FBXL19, F-box/LRR-repeat protein 19 in Homo sapiens

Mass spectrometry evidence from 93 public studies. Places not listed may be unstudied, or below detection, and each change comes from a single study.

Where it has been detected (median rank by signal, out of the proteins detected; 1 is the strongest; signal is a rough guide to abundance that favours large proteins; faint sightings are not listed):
urinary bladder	#380 of 1600 (1 study)
skeletal muscle	#1700 of 5100 (1 study)
HEK293 Flp-In cells	#2300 of 8400 (1 study)
embryoid bodies	#3200 of 7200 (1 study)
iPSC-derived neurons	#3900 of 8100 (3 studies, 3700 to 5400)
IMR-90 cells	#3800 of 7500 (1 study)
MFM223 and MDA-MB-231 cells	#3700 of 6900 (1 study)
PSN1 cells	#4200 of 8900 (1 study)
Flp-In 293 cells	#4000 of 7700 (1 study)
cancer cell lines	#3900 of 7300 (1 study)
breast tumor	#3200 of 4600 (1 study)
MD55A3 cells	#4200 of 7700 (1 study)
iPSC-derived dopaminergic neurons	#4600 of 8800 (1 study)
U2OS cells	#4800 of 9300 (2 studies, 3300 to 6300)
pluripotent stem cells	#3800 of 5600 (1 study)
HEK293 cells	#4700 of 8200 (11 studies, middle half 2500 to 5000)
MEG-01 cells	#4400 of 7400 (1 study)
neural stem cells	#4800 of 8400 (2 studies, 4200 to 5300)
RKO cells	#4400 of 7000 (1 study)
induced neurons	#4900 of 8700 (2 studies, 4500 to 5300)
induced pluripotent stem cells	#4700 of 7900 (8 studies, middle half 4000 to 4900)
A2780 cells	#4600 of 7600 (2 studies, 4500 to 4700)
embryonic stem cells	#5000 of 8900 (1 study)
HaCaT cells (Homo sapiens with Human alphaherpesvirus 1)	#4300 of 6600 (1 study)
hESC-derived organoids	#4500 of 7200 (1 study)
iPSC-derived cardiomyocytes	#5600 of 11000 (1 study)
K562 cells	#4600 of 7200 (2 studies, 3500 to 5600)
HEK293T cells	#4800 of 8000 (10 studies, middle half 3900 to 4900)
MCF-7 cells	#4800 of 7900 (6 studies, 670 to 5700)
D283 Med cells	#5400 of 9600 (1 study)
iPSC-derived neural cells	#5000 of 8300 (1 study)
Jurkat cells	#4900 of 7700 (5 studies, 4100 to 5400)
TEX cells	#4600 of 6800 (1 study)
MV4-11 cells	#5100 of 7400 (3 studies, 3900 to 6100)
A549 cells	#5200 of 7500 (1 study)
HCT116 cells	#5600 of 9000 (3 studies, 5200 to 6200)
foreskin fibroblasts	#5600 of 8800 (1 study)
medulloblastoma	#5600 of 8200 (1 study)
medulloblastoma tumor	#5600 of 8300 (1 study)
T-REx-293 cells	#5900 of 8900 (1 study)
HaCaT cells	#5800 of 8400 (1 study)
MAST109 cells	#6000 of 8700 (1 study)
SH-SY5Y cells	#6300 of 9500 (2 studies, 6100 to 6500)
SK-MEL-28 cells	#7000 of 11000 (1 study)
1321N1 cells	#7300 of 11000 (1 study)
LS180 cells	#7500 of 11000 (1 study)
Huh7 cells	#7500 of 11000 (1 study)

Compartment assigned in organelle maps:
nucleus	U2OS cells, NCI-H1568 cells, NCI-H1975 cells, NCI-H2009 cells, NCI-H727 cells, iNeurons
nucleosol	HCC827 cells, MCF7 cells, NCI-H322 cells

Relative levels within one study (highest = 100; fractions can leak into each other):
embryoid bodies 100, induced pluripotent stem cells 86, foreskin fibroblasts 33

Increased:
ancestral SARS-CoV-2 (3 days) vs not infected, in human Calu-3 lung adenocarcinoma cells: 1.5x (n=3)
Torin vs DMSO, in cultured human cells (FamC set): 1.3x (n=4)
hypoxia (1% O2, 1 week) vs normoxia (21% O2), in human HEK293 wild-type cells: 1.7x (n=3)
day 14 of neuronal induction vs undifferentiated iPSCs, in human iPSC-derived cells carrying doxycycline-inducible NGN2, cultured feeder-free: 1.5x (n=3)
iPSC 201B7 vs parental dermal fibroblasts, in human induced pluripotent stem cells 201B7 vs human dermal fibroblasts HDF1388 in culture: quantified only in iPSC (n=3)
chronic BRAF-inhibitor resistant vs parental, both DMSO-treated, in human K029A melanoma cells: 2.5x (n=3)
squamous cell carcinoma vs adenocarcinoma, in early-stage non-small cell lung cancer tumours: 1.4x (n=32)
large cell neuroendocrine carcinoma vs adenocarcinoma, in early-stage non-small cell lung cancer tumours: 1.4x (n=10)
500 nM brequinar (7 days) vs DMSO, in human PaTu-8902 pancreatic cancer cells: 1.4x (n=3)
5 uM brequinar (7 days) vs DMSO, in human PaTu-8902 pancreatic cancer cells: 1.6x (n=3)
day 18 vs day 0 of neuronal induction, 3D culture, in human ReNcell neural stem cells differentiated into neurons: 1.5x (n=2)
palbociclib alone (enlarged) vs palbociclib plus Torin1 for 6 days, in human RPE1 cells arrested in G1 with palbociclib: 1.4x (n=3)
temozolomide for 6 days vs untreated, in human U251 glioblastoma cells under continuous temozolomide treatment: 1.7x (n=5)

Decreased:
FLAG-UPF3A overexpression vs wild type, in human HEK293 cells: quantified only in wild type (n=4)
chronic heat stress 39 °C for 4 days vs 37 °C, wild type, in human HEK293T cells: 1.5x (n=3)
chronic heat stress 39 °C for 1 day vs 37 °C, Hsp90α knockout, in human HEK293T cells: 1.7x (n=3)
chronic heat stress 39 °C for 4 days vs 37 °C, Hsp90α knockout, in human HEK293T cells: 1.7x (n=3)
cysteine-free medium vs complete medium (24 h), in human HEK293T cells: 1.7x (n=4)
MG132 vs DMSO in complete medium, in human HEK293T cells: 1.7x (n=4)
MG132 vs DMSO in cysteine-free medium, in human HEK293T cells: 2.1x (n=4)
replicative senescent vs proliferative, in total lysate of human IMR90 lung fibroblasts: quantified only in Proliferative (n=4)
induced hepatocytes vs iPSCs, both control, in induced hepatocytes differentiated from human iPSCs in culture vs human induced pluripotent stem cells: quantified only in iPSC control (n=5)
day 2 vs day 0 of neuronal differentiation, in H9 human embryonic stem cells differentiating into induced neurons by NGN2 induction: 1.4x (n=2)
day 4 vs day 0 of neuronal differentiation, in H9 human embryonic stem cells differentiating into induced neurons by NGN2 induction: 1.4x (n=2)
day 8 vs day 0 of neuronal differentiation, in H9 human embryonic stem cells differentiating into induced neurons by NGN2 induction: 1.7x (n=2)
day 10 vs day 0 of neuronal differentiation, in H9 human embryonic stem cells differentiating into induced neurons by NGN2 induction: 1.7x (n=2); this study has 2 more such comparisons
day 17 of differentiation vs day 0, in human induced pluripotent stem cells differentiated into keratinocytes in culture: 1.6x (n=5)
day 3 of neuronal differentiation vs undifferentiated iPSCs, in human KOLF2.1J iPSCs differentiated into neurons in culture: 1.5x (n=5)
long-term estrogen-deprived (LTED) vs parental, both serum-starved and unstimulated, in human MCF7 breast cancer cells: 1.6x (n=3)
day 3 vs day 0 of neuronal induction, 2D culture, in human ReNcell neural stem cells differentiated into neurons: 1.3x (n=2)
day 8 vs day 0 of neuronal induction, 2D culture, in human ReNcell neural stem cells differentiated into neurons: 1.7x (n=2)
day 18 vs day 0 of neuronal induction, 2D culture, in human ReNcell neural stem cells differentiated into neurons: 1.5x (n=2)
retinoic acid then retinoic acid plus TPA in 3% FBS for 6 days vs undifferentiated, in human SH-SY5Y neuroblastoma cells: 2.5x (n=3)

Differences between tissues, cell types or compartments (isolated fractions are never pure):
fibroblasts vs iPSCs, in Homo sapiens: 2.4x lower (n=3)
HT-29 cells vs iPSCs, in Homo sapiens: 1.9x lower (n=3)
RKO cells vs iPSCs, in Homo sapiens: 1.4x lower (n=3)

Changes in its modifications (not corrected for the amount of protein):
S299 phosphorylation (Q6PCT2): 10% serum (10 min) vs untreated, in human BT-474 cells: 2.6x higher (n=4)
S299 phosphorylation (Q6PCT2): 10% serum (10 min) vs untreated, in human ML-1 cells: 2.1x higher (n=4)
S408 phosphorylation (Q6PCT2): Salmonella infection (30 min) vs uninfected, in human HCT116 cells: 1.9x lower (n=3)
S408 phosphorylation (Q6PCT2): 4 days vs 0 min of differentiation, in human pluripotent stem cells differentiating into cerebral organoids: 1.4x higher (n=4)